== Neurospora crassa NCU02011 Importin subunit beta-1 ==

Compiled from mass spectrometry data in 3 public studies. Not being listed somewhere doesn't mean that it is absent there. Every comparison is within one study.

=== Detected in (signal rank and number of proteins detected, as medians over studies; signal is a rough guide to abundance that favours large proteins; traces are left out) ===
* conidia — rank 380 of 3600 (1 study)
* cultured cells — rank 380 of 3200 (2 studies, 230 to 530)
* mycelium — rank 520 of 3600 (1 study)